**Proteome of oncogene-transformed mouse embryonic fibroblasts carrying a control shRNA (1 to 397 of 4369)**

Mouse embryonic fibroblasts from C57BL/6J embryos were transformed with the adenoviral E1A oncogene and activated HRAS (G12V), then given a control shRNA against Renilla luciferase. These cells are the reference line in a study of RNF144B, a TP53-induced E3 ubiquitin ligase. Whole cells were lysed in urea and analysed by label-free mass spectrometry.

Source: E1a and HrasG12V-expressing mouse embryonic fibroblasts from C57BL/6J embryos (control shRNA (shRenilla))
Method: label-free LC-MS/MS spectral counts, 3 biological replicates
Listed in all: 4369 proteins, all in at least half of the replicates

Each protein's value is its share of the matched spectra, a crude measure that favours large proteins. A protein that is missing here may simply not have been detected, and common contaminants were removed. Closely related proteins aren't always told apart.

Plectin (Plec): 5600 ppm; AHNAK nucleoprotein (Ahnak): 5200 ppm; Cytoplasmic dynein 1 heavy chain 1 (Dync1h1): 4400 ppm; Myosin-9 (Myh9): 4200 ppm; Fatty acid synthase (Fasn): 3300 ppm; Elongation factor 1-alpha 1 (Eef1a1): 3300 ppm; Actin, cytoplasmic 1 (Actb): 3300 ppm; Spectrin alpha chain, non-erythrocytic 1 (Sptan1): 3300 ppm.
Filamin-B (Flnb): 3000 ppm; Clathrin heavy chain 1 (Cltc): 3000 ppm; Vimentin (Vim): 2800 ppm; Talin-1 (Tln1): 2700 ppm; Spectrin beta chain, non-erythrocytic 1 (Sptbn1): 2600 ppm; Heat shock protein HSP 90-alpha (Hsp90aa1): 2500 ppm; Elongation factor 2 (Eef2): 2500 ppm; Heat shock cognate 71 kDa protein (Hspa8): 2500 ppm.
Filamin-A (Flna): 2400 ppm; Myosin-10 (Myh10): 2400 ppm; Multifunctional protein CAD (Cad): 2200 ppm; Pre-mRNA-processing-splicing factor 8 (Prpf8): 2200 ppm; Myoferlin (Myof): 2200 ppm; U5 small nuclear ribonucleoprotein 200 kDa helicase (Snrnp200): 2100 ppm; E3 ubiquitin-protein ligase HUWE1 (Huwe1): 2000 ppm; Transitional endoplasmic reticulum ATPase (Vcp): 2000 ppm.
Alpha-actinin-1 (Actn1): 2000 ppm; Pyruvate kinase PKM (Pkm): 1900 ppm; Ubiquitin-like modifier-activating enzyme 1 (Uba1): 1900 ppm; Myb-binding protein 1A (Mybbp1a): 1800 ppm; Stalled ribosome sensor GCN1 (Gcn1): 1800 ppm; Heat shock 70 kDa protein 4 (Hspa4): 1700 ppm; Bifunctional glutamate/proline--tRNA ligase (Eprs1): 1700 ppm; Tubulin beta-5 chain (Tubb5): 1700 ppm.
Ras GTPase-activating-like protein IQGAP1 (Iqgap1): 1700 ppm; Heat shock protein HSP 90-beta (Hsp90ab1): 1700 ppm; Eukaryotic translation initiation factor 3 subunit A (Eif3a): 1600 ppm; Glyceraldehyde-3-phosphate dehydrogenase (Gapdh): 1600 ppm; Tubulin alpha-1B chain (Tuba1b): 1600 ppm; Nestin (Nes): 1600 ppm; Prelamin-A/C (Lmna): 1600 ppm; Nucleoprotein TPR (Tpr): 1500 ppm.
E3 ubiquitin-protein ligase UBR4 (Ubr4): 1500 ppm; Alpha-actinin-4 (Actn4): 1400 ppm; Coatomer subunit alpha (Copa): 1400 ppm; Midasin (Mdn1): 1400 ppm; ATP-citrate synthase (Acly): 1400 ppm; Isoleucine--tRNA ligase, cytoplasmic (Iars1): 1300 ppm; Valine--tRNA ligase (Vars1): 1300 ppm; Ubiquitin carboxyl-terminal hydrolase 9X (Usp9x): 1300 ppm.
E3 SUMO-protein ligase RanBP2 (Ranbp2): 1300 ppm; Alpha-enolase (Eno1): 1300 ppm; DNA replication licensing factor MCM6 (Mcm6): 1300 ppm; Vinculin (Vcl): 1300 ppm; Splicing factor 3B subunit 1 (Sf3b1): 1300 ppm; ATP-dependent RNA helicase A (Dhx9): 1200 ppm; T-complex protein 1 subunit delta (Cct4): 1200 ppm; E3 ubiquitin-protein ligase RNF213 (Rnf213): 1200 ppm.
Vigilin (Hdlbp): 1200 ppm; Staphylococcal nuclease domain-containing protein 1 (Snd1): 1200 ppm; Programmed cell death 6-interacting protein (Pdcd6ip): 1200 ppm; T-complex protein 1 subunit beta (Cct2): 1200 ppm; Neutral alpha-glucosidase AB (Ganab): 1200 ppm; ATP-dependent RNA helicase DDX3X (Ddx3x): 1200 ppm; Moesin (Msn): 1200 ppm; DNA (cytosine-5)-methyltransferase 1 (Dnmt1): 1200 ppm.
DNA damage-binding protein 1 (Ddb1): 1200 ppm; Tripeptidyl-peptidase 2 (Tpp2): 1200 ppm; 116 kDa U5 small nuclear ribonucleoprotein component (Eftud2): 1200 ppm; Cullin-associated NEDD8-dissociated protein 1 (Cand1): 1200 ppm; Heterogeneous nuclear ribonucleoprotein M (Hnrnpm): 1200 ppm; UDP-glucose:glycoprotein glucosyltransferase 1 (Uggt1): 1200 ppm; T-complex protein 1 subunit theta (Cct8): 1200 ppm; Arginine--tRNA ligase, cytoplasmic (Rars1): 1100 ppm.
Alanine--tRNA ligase, cytoplasmic (Aars1): 1100 ppm; 26S proteasome non-ATPase regulatory subunit 2 (Psmd2): 1100 ppm; Eukaryotic translation initiation factor 4 gamma 1 (Eif4g1): 1100 ppm; Exportin-2 (Cse1l): 1100 ppm; Acetyl-CoA carboxylase 1 (Acaca): 1100 ppm; Stress-induced-phosphoprotein 1 (Stip1): 1100 ppm; Importin subunit beta-1 (Kpnb1): 1100 ppm; 60 kDa heat shock protein, mitochondrial (Hspd1): 1100 ppm.
Protein disulfide-isomerase (P4hb): 1100 ppm; 26S proteasome non-ATPase regulatory subunit 1 (Psmd1): 1100 ppm; DNA replication licensing factor MCM4 (Mcm4): 1100 ppm; Eukaryotic translation initiation factor 3 subunit B (Eif3b): 1100 ppm; Bifunctional purine biosynthesis protein ATIC (Atic): 1100 ppm; Heterogeneous nuclear ribonucleoprotein K (Hnrnpk): 1100 ppm; Leucine--tRNA ligase, cytoplasmic (Lars1): 1100 ppm; Rab GDP dissociation inhibitor beta (Gdi2): 1000 ppm.
Phosphoglycerate kinase 1 (Pgk1): 1000 ppm; T-complex protein 1 subunit gamma (Cct3): 1000 ppm; Glutamine--tRNA ligase (Qars1): 1000 ppm; MKIAA0225 protein (Nup205): 1000 ppm; Trifunctional purine biosynthetic protein adenosine-3 (Gart): 1000 ppm; Prolyl endopeptidase (Prep): 1000 ppm; ATP-dependent RNA helicase DHX15 (Dhx15): 1000 ppm; Regulator of nonsense transcripts 1 (Upf1): 1000 ppm.
Eukaryotic initiation factor 4A-I (Eif4a1): 1000 ppm; Exportin-1 (Xpo1): 1000 ppm; Coatomer subunit gamma-1 (Copg1): 1000 ppm; Structural maintenance of chromosomes protein 4 (Smc4): 1000 ppm; Dynactin subunit 1 (Dctn1): 990 ppm; DNA replication licensing factor MCM3 (Mcm3): 990 ppm; DNA replication licensing factor MCM2 (Mcm2): 980 ppm; Elongation factor 1-gamma (Eef1g): 980 ppm.
Peptidyl-prolyl cis-trans isomerase A (Ppia): 980 ppm; Probable ATP-dependent RNA helicase DDX5 (Ddx5): 980 ppm; Aspartate--tRNA ligase, cytoplasmic (Dars1): 970 ppm; Transcription intermediary factor 1-beta (Trim28): 970 ppm; Importin-7 (Ipo7): 960 ppm; Splicing factor 3B subunit 3 (Sf3b3): 960 ppm; Kinesin-1 heavy chain (Kif5b): 960 ppm; Endoplasmin (Hsp90b1): 960 ppm.
Eukaryotic translation initiation factor 3 subunit C (Eif3c): 960 ppm; Chromodomain-helicase-DNA-binding protein 4 (Chd4): 950 ppm; Vacuolar protein sorting-associated protein 35 (Vps35): 950 ppm; Fructose-bisphosphate aldolase A (Aldoa): 950 ppm; Calreticulin (Calr): 950 ppm; ATP synthase F(1) complex catalytic subunit beta, mitochondrial (Atp5f1b): 950 ppm; Transketolase (Tkt): 940 ppm; Adenosylhomocysteinase (Ahcy): 940 ppm.
C-1-tetrahydrofolate synthase, cytoplasmic (Mthfd1): 940 ppm; Endoplasmic reticulum chaperone BiP (Hspa5): 940 ppm; AP-2 complex subunit beta (Ap2b1): 930 ppm; 14-3-3 protein epsilon (Ywhae): 920 ppm; Matrin-3 (Matr3): 920 ppm; Cullin-4B (Cul4b): 920 ppm; Importin-5 (Ipo5): 920 ppm; Phosphoribosylformylglycinamidine synthase (Pfas): 900 ppm.
DNA replication licensing factor MCM7 (Mcm7): 900 ppm; Puromycin-sensitive aminopeptidase (Npepps): 900 ppm; Nucleolar RNA helicase 2 (Ddx21): 900 ppm; Protein PRRC2C (Prrc2c): 900 ppm; STE20-like serine/threonine-protein kinase (Slk): 900 ppm; Structural maintenance of chromosomes protein 1A (Smc1a): 890 ppm; DNA replication licensing factor MCM5 (Mcm5): 880 ppm; Adenylyl cyclase-associated protein 1 (Cap1): 880 ppm.
T-complex protein 1 subunit alpha (Tcp1): 880 ppm; Proteasome adapter and scaffold protein ECM29 (Ecpas): 880 ppm; Eukaryotic translation initiation factor 3 subunit L (Eif3l): 870 ppm; T-complex protein 1 subunit zeta (Cct6a): 860 ppm; Protein disulfide-isomerase A3 (Pdia3): 860 ppm; T-complex protein 1 subunit epsilon (Cct5): 860 ppm; Nuclear pore complex protein Nup98-Nup96 (Nup98): 860 ppm; Importin-9 (Ipo9): 850 ppm.
ATP-dependent RNA helicase DDX1 (Ddx1): 850 ppm; Nuclear pore complex protein Nup155 (Nup155): 850 ppm; Dual E2 ubiquitin-conjugating enzyme/E3 ubiquitin-protein ligase BIRC6 (Birc6): 850 ppm; Heterogeneous nuclear ribonucleoprotein U (Hnrnpu): 840 ppm; Polyadenylate-binding protein 1 (Pabpc1): 840 ppm; Serine/arginine repetitive matrix protein 2 (Srrm2): 840 ppm; Coatomer subunit beta (Copb1): 840 ppm; L-lactate dehydrogenase A chain (Ldha): 830 ppm.
Eukaryotic translation initiation factor 5B (Eif5b): 830 ppm; Heterogeneous nuclear ribonucleoprotein L (Hnrnpl): 830 ppm; E3 ubiquitin-protein ligase NEDD4 (Nedd4): 830 ppm; 26S proteasome regulatory subunit 7 (Psmc2): 820 ppm; Microtubule-associated protein 1B (Map1b): 820 ppm; WD repeat-containing protein 1 (Wdr1): 820 ppm; Heterogeneous nuclear ribonucleoprotein A1 (Hnrnpa1): 810 ppm; Methionine--tRNA ligase, cytoplasmic (Mars1): 810 ppm.
Heat shock protein 105 kDa (Hsph1): 810 ppm; Threonine--tRNA ligase 1, cytoplasmic (Tars1): 810 ppm; EH domain-containing protein 1 (Ehd1): 810 ppm; Cysteine--tRNA ligase, cytoplasmic (Cars1): 810 ppm; Inosine-5'-monophosphate dehydrogenase 2 (Impdh2): 810 ppm; Transcription elongation factor SPT5 (Supt5h): 800 ppm; Creatine kinase B-type (Ckb): 800 ppm; Ubiquitin-ribosomal protein eS31 fusion protein (Rps27a): 800 ppm.
Galectin-1 (Lgals1): 790 ppm; Lysine--tRNA ligase (Kars1): 790 ppm; Dystonin (Dst): 790 ppm; Coatomer subunit beta' (Copb2): 790 ppm; 26S proteasome regulatory subunit 6B (Psmc4): 780 ppm; Nuclear pore complex protein Nup133 (Nup133): 780 ppm; Splicing factor, proline- and glutamine-rich (Sfpq): 770 ppm; Nuclear autoantigenic sperm protein (Nasp): 770 ppm.
Far upstream element-binding protein 2 (Khsrp): 770 ppm; GMP synthase [glutamine-hydrolyzing] (Gmps): 770 ppm; Tyrosine--tRNA ligase, cytoplasmic (Yars1): 770 ppm; Annexin A6 (Anxa6): 770 ppm; DNA topoisomerase 2-alpha (Top2a): 770 ppm; Sodium/potassium-transporting ATPase subunit alpha-1 (Atp1a1): 760 ppm; Dynamin-2 (Dnm2): 760 ppm; Ubiquitin-like modifier-activating enzyme 6 (Uba6): 760 ppm.
Structural maintenance of chromosomes protein 2 (Smc2): 750 ppm; Stress-70 protein, mitochondrial (Hspa9): 750 ppm; CCR4-NOT transcription complex subunit 1 (Cnot1): 750 ppm; Structural maintenance of chromosomes flexible hinge domain-containing protein 1 (Smchd1): 750 ppm; Early endosome antigen 1 (Eea1): 750 ppm; Structural maintenance of chromosomes protein 3 (Smc3): 750 ppm; CTP synthase 1 (Ctps1): 750 ppm; ATP synthase F(1) complex subunit alpha, mitochondrial (Atp5f1a): 750 ppm.
Cold shock domain-containing protein E1 (Csde1): 740 ppm; 26S proteasome non-ATPase regulatory subunit 3 (Psmd3): 740 ppm; Phospholipase A-2-activating protein (Plaa): 740 ppm; Aspartate aminotransferase, cytoplasmic (Got1): 740 ppm; Ribonuclease inhibitor (Rnh1): 740 ppm; Exportin-5 (Xpo5): 740 ppm; Importin-4 (Ipo4): 740 ppm; Calnexin (Canx): 740 ppm.
Microtubule-actin cross-linking factor 1, isoforms 1/2/3/4 (Macf1): 730 ppm; Protein RRP5 homolog (Pdcd11): 730 ppm; DNA mismatch repair protein Msh6 (Msh6): 730 ppm; RNA cytosine C(5)-methyltransferase NSUN2 (Nsun2): 730 ppm; Transportin-1 (Tnpo1): 730 ppm; Splicing factor 3A subunit 1 (Sf3a1): 730 ppm; Nucleolin (Ncl): 720 ppm; SUMO-activating enzyme subunit 2 (Uba2): 720 ppm.
Dynamin-1-like protein (Dnm1l): 720 ppm; Unconventional myosin-Ic (Myo1c): 720 ppm; Proliferation-associated protein 2G4 (Pa2g4): 720 ppm; ATP-dependent RNA helicase DDX42 (Ddx42): 720 ppm; Cullin-associated NEDD8-dissociated protein 2 (Cand2): 720 ppm; Small ribosomal subunit protein eS4 (Rps4x): 710 ppm; Host cell factor 1 (Hcfc1): 710 ppm; Ribosome-binding protein 1 (Rrbp1): 710 ppm.
Triosephosphate isomerase (Tpi1): 710 ppm; EH domain-containing protein 4 (Ehd4): 710 ppm; Cytosol aminopeptidase (Lap3): 700 ppm; Eukaryotic translation initiation factor 3 subunit E (Eif3e): 700 ppm; Plastin-3 (Pls3): 700 ppm; AP-2 complex subunit alpha-2 (Ap2a2): 700 ppm; Serine/threonine-protein phosphatase 2A 65 kDa regulatory subunit A alpha isoform (Ppp2r1a): 700 ppm; 26S proteasome non-ATPase regulatory subunit 11 (Psmd11): 700 ppm.
SWI/SNF complex subunit SMARCC1 (Smarcc1): 700 ppm; Cytoskeleton-associated protein 5 (Ckap5): 700 ppm; Tubulin beta-6 chain (Tubb6): 700 ppm; Splicing factor 3B subunit 2 (Sf3b2): 700 ppm; SERPINE1 mRNA-binding protein 1 (Serbp1): 700 ppm; Tubulin--tyrosine ligase-like protein 12 (Ttll12): 690 ppm; Microtubule-associated protein 4 (Map4): 690 ppm; RuvB-like 1 (Ruvbl1): 690 ppm.
Aspartate aminotransferase, mitochondrial (Got2): 690 ppm; Large ribosomal subunit protein uL4 (Rpl4): 690 ppm; Insulin-like growth factor 2 mRNA-binding protein 1 (Igf2bp1): 690 ppm; Glycogen phosphorylase, brain form (Pygb): 690 ppm; Serine/threonine-protein phosphatase 2A 65 kDa regulatory subunit A beta isoform (Ppp2r1b): 680 ppm; Poly [ADP-ribose] polymerase 1 (Parp1): 680 ppm; Peroxiredoxin-1 (Prdx1): 680 ppm; Nucleolar protein 56 (Nop56): 680 ppm.
Asparagine synthetase [glutamine-hydrolyzing] (Asns): 680 ppm; Insulin-degrading enzyme (Ide): 680 ppm; Serine/threonine-protein phosphatase PP1-alpha catalytic subunit (Ppp1ca): 680 ppm; Serine hydroxymethyltransferase, mitochondrial (Shmt2): 680 ppm; 26S proteasome regulatory subunit 6A (Psmc3): 680 ppm; Transferrin receptor protein 1 (Tfrc): 680 ppm; 2-oxoglutarate dehydrogenase complex component E1 (Ogdh): 680 ppm; DNA mismatch repair protein Msh2 (Msh2): 680 ppm.
Anillin (Anln): 670 ppm; Importin subunit alpha-1 (Kpna2): 670 ppm; Protein disulfide-isomerase A4 (Pdia4): 670 ppm; Glycine--tRNA ligase (Gars1): 670 ppm; Annexin A2 (Anxa2): 670 ppm; Eukaryotic translation initiation factor 2 subunit 3, X-linked (Eif2s3x): 670 ppm; D-3-phosphoglycerate dehydrogenase (Phgdh): 670 ppm; Kinectin (Ktn1): 670 ppm.
Cytoplasmic FMR1-interacting protein 1 (Cyfip1): 670 ppm; Transcription elongation factor SPT6 (Supt6h): 670 ppm; HEAT repeat-containing protein 1 (Heatr1): 660 ppm; Heterogeneous nuclear ribonucleoproteins A2/B1 (Hnrnpa2b1): 660 ppm; Leucine-rich PPR motif-containing protein, mitochondrial (Lrpprc): 660 ppm; Cofilin-1 (Cfl1): 660 ppm; Large ribosomal subunit protein uL3 (Rpl3): 660 ppm; Ubiquitin carboxyl-terminal hydrolase 5 (Usp5): 660 ppm.
Phosphoserine aminotransferase (Psat1): 660 ppm; Histidine--tRNA ligase, cytoplasmic (Hars1): 660 ppm; Probable ATP-dependent RNA helicase DDX46 (Ddx46): 660 ppm; RuvB-like 2 (Ruvbl2): 650 ppm; Transcription elongation regulator 1 (Tcerg1): 650 ppm; Band 4.1-like protein 2 (Epb41l2): 650 ppm; DnaJ heat shock protein family (Hsp40) member C13 (Dnajc13): 650 ppm; Ran GTPase-activating protein 1 (Rangap1): 650 ppm.
Ubiquitin-associated protein 2-like (Ubap2l): 650 ppm; Dolichyl-diphosphooligosaccharide--protein glycosyltransferase subunit 1 (Rpn1): 650 ppm; UDP-N-acetylhexosamine pyrophosphorylase-like protein 1 (Uap1l1): 650 ppm; Interleukin enhancer-binding factor 3 (Ilf3): 650 ppm; Protein transport protein Sec31A (Sec31a): 650 ppm; Enhancer of mRNA-decapping protein 4 (Edc4): 640 ppm; Constitutive coactivator of PPAR-gamma-like protein 1 (FAM120A): 640 ppm; Hexokinase-1 (Hk1): 640 ppm.
Nuclear pore complex protein Nup93 (Nup93): 640 ppm; Glutamine--fructose-6-phosphate aminotransferase [isomerizing] 1 (Gfpt1): 630 ppm; Pre-mRNA-processing factor 6 (Prpf6): 630 ppm; Calpain-2 catalytic subunit (Capn2): 630 ppm; Peptidyl-prolyl cis-trans isomerase FKBP4 (Fkbp4): 630 ppm; Cullin-1 (Cul1): 630 ppm; Polypyrimidine tract-binding protein 1 (Ptbp1): 630 ppm; N-alpha-acetyltransferase 15, NatA auxiliary subunit (Naa15): 630 ppm.
Spliceosome RNA helicase Ddx39b (Ddx39b): 630 ppm; FACT complex subunit (Supt16): 630 ppm; Hypoxia up-regulated protein 1 (Hyou1): 630 ppm; T-complex protein 1 subunit eta (Cct7): 630 ppm; General vesicular transport factor p115 (Uso1): 630 ppm; Cullin-3 (Cul3): 620 ppm; Nardilysin (Nrdc): 620 ppm; Septin-9 (Septin9): 620 ppm.
Ataxin-10 (Atxn10): 620 ppm; Eukaryotic translation initiation factor 4 gamma 2 (Eif4g2): 620 ppm; RRP12-like protein (Rrp12): 620 ppm; Dedicator of cytokinesis protein 7 (Dock7): 620 ppm; Malate dehydrogenase, mitochondrial (Mdh2): 620 ppm; Lysosomal alpha-glucosidase (Gaa): 620 ppm; Exosome RNA helicase MTR4 (Mtrex): 610 ppm; Protein arginine N-methyltransferase 1 (Prmt1): 610 ppm.
RNA-splicing ligase RtcB homolog (Rtcb): 610 ppm; Sarcoplasmic/endoplasmic reticulum calcium ATPase 2 (Atp2a2): 610 ppm; Thyroid hormone receptor-associated protein 3 (Thrap3): 610 ppm; Sister chromatid cohesion protein PDS5 homolog A (Pds5a): 600 ppm; Ras GTPase-activating protein-binding protein 1 (G3bp1): 600 ppm; Integrin beta-1 (Itgb1): 600 ppm; Dihydropyrimidinase-related protein 2 (Dpysl2): 600 ppm; Ubiquitin carboxyl-terminal hydrolase 47 (Usp47): 600 ppm.
Gelsolin (Gsn): 600 ppm; Asparagine--tRNA ligase, cytoplasmic (Nars1): 600 ppm; Large proline-rich protein BAG6 (Bag6): 600 ppm; Serrate RNA effector molecule homolog (Srrt): 600 ppm; Nucleophosmin (Npm1): 590 ppm; CAP-Gly domain-containing linker protein 1 (Clip1): 590 ppm; 26S proteasome regulatory subunit 10B (Psmc6): 590 ppm; Annexin A5 (Anxa5): 590 ppm.
Glucose-6-phosphate isomerase (Gpi): 590 ppm; Aconitate hydratase, mitochondrial (Aco2): 590 ppm; Dynactin subunit 2 (Dctn2): 590 ppm; Ezrin (Ezr): 590 ppm; Uridine 5'-monophosphate synthase (Umps): 590 ppm; COP9 signalosome complex subunit 4 (Cops4): 590 ppm; UDP-glucose 6-dehydrogenase (Ugdh): 580 ppm; Poly(rC)-binding protein 1 (Pcbp1): 580 ppm.
Small ribosomal subunit protein uS3 (Rps3): 580 ppm; Glycerol-3-phosphate dehydrogenase, mitochondrial (Gpd2): 580 ppm; Interferon-induced helicase C domain-containing protein 1 (Ifih1): 580 ppm; Small ribosomal subunit protein RACK1 (Rack1): 580 ppm; C-Jun-amino-terminal kinase-interacting protein 4 (Spag9): 580 ppm; 26S proteasome regulatory subunit 8 (Psmc5): 580 ppm; Leukotriene A-4 hydrolase (Lta4h): 580 ppm; Golgb1 protein (Golgb1): 580 ppm.
Phenylalanine--tRNA ligase beta subunit (Farsb): 580 ppm; DNA topoisomerase 1 (Top1): 580 ppm; 26S proteasome non-ATPase regulatory subunit 13 (Psmd13): 580 ppm; Eukaryotic peptide chain release factor GTP-binding subunit ERF3A (Gspt1): 570 ppm; DnaJ homolog subfamily C member 7 (Dnajc7): 570 ppm; Serine--tRNA ligase, cytoplasmic (Sars1): 570 ppm; Nuclear mitotic apparatus protein 1 (Numa1): 570 ppm; DNA ligase 1 (Lig1): 570 ppm.
26S proteasome non-ATPase regulatory subunit 6 (Psmd6): 570 ppm; Ubiquitin conjugation factor E4 B (Ube4b): 570 ppm; Thimet oligopeptidase (Thop1): 570 ppm; Glucose-6-phosphate 1-dehydrogenase X (G6pdx): 570 ppm; Far upstream element-binding protein 1 (Fubp1): 570 ppm; Phosphoglucomutase-1 (Pgm1): 570 ppm; A-kinase anchor protein 12 (Akap12): 570 ppm; Histone-binding protein RBBP7 (Rbbp7): 570 ppm.
Probable ATP-dependent RNA helicase DDX17 (Ddx17): 570 ppm; Adenylosuccinate lyase (Adsl): 570 ppm; Nuclear pore complex protein Nup160 (Nup160): 570 ppm; Clustered mitochondria protein homolog (Cluh): 570 ppm; Phosphoglycerate mutase 1 (Pgam1): 560 ppm; Actin-related protein 3 (Actr3): 560 ppm; Heterogeneous nuclear ribonucleoprotein A3 (Hnrnpa3): 560 ppm; Gem-associated protein 5 (Gemin5): 560 ppm.
Cytoskeleton-associated protein 4 (Ckap4): 560 ppm; Golgi-specific brefeldin A-resistance guanine nucleotide exchange factor 1 (Gbf1): 560 ppm; ATP-binding cassette sub-family F member 1 (Abcf1): 550 ppm; Heterogeneous nuclear ribonucleoprotein Q (Hnrnpr): 550 ppm; Condensin complex subunit 1 (Ncapd2): 550 ppm; Probable ATP-dependent RNA helicase DDX6 (Ddx6): 550 ppm; Tubulin-specific chaperone D (Tbcd): 550 ppm; Poly(U)-binding-splicing factor PUF60 (Puf60): 550 ppm.
Purine nucleoside phosphorylase (Pnp): 550 ppm; GTPase-activating protein and VPS9 domain-containing protein 1 (Gapvd1): 550 ppm; 14-3-3 protein zeta/delta (Ywhaz): 550 ppm; Tight junction protein 2 (Tjp2): 550 ppm; Cordon-bleu protein-like 1 (Cobll1): 550 ppm; Vesicle-fusing ATPase (Nsf): 540 ppm; Eukaryotic translation initiation factor 2 subunit 2 (Eif2s2): 540 ppm; Protein Niban 2 (Niban2): 540 ppm.
La-related protein 1 (Larp1): 540 ppm; Serpin H1 (Serpinh1): 540 ppm; Apoptotic chromatin condensation inducer in the nucleus (Acin1): 540 ppm; Eukaryotic translation initiation factor 2 subunit 1 (Eif2s1): 540 ppm; Inorganic pyrophosphatase (Ppa1): 540 ppm; Protein SON (Son): 540 ppm; Non-SMC condensin I complex, subunit G (Ncapg): 540 ppm; Eukaryotic translation initiation factor 5A-1 (Eif5a): 540 ppm.
SWI/SNF-related matrix-associated actin-dependent regulator of chromatin subfamily A member 5 (Smarca5): 540 ppm; Protein PRRC2A (Prrc2a): 540 ppm; Cation-independent mannose-6-phosphate receptor (Igf2r): 540 ppm; DNA repair protein RAD50 (Rad50): 530 ppm; Progranulin (Grn): 530 ppm; Pre-mRNA-processing factor 19 (Prpf19): 530 ppm; Heterogeneous nuclear ribonucleoprotein L-like (Hnrnpll): 530 ppm; Serine/threonine-protein phosphatase 6 regulatory subunit 3 (Ppp6r3): 530 ppm.
Small ribosomal subunit protein uS2 (Rpsa): 530 ppm; Annexin A1 (Anxa1): 530 ppm; Profilin-1 (Pfn1): 530 ppm; NSFL1 cofactor p47 (Nsfl1c): 530 ppm; Ubiquitin carboxyl-terminal hydrolase 7 (Usp7): 530 ppm.

Large cytoskeletal and scaffolding proteins lead the list, including plectin, AHNAK, cytoplasmic dynein heavy chain, filamins and non-muscle myosin-9. Familiar fibroblast and housekeeping proteins such as vimentin, cytoplasmic actin, elongation factors, HSP90 and GAPDH also rank highly, as expected for a whole-cell lysate of proliferating fibroblasts. Values are each protein's share of the sample's total molecular-weight-normalised spectral counts, not absolute amounts.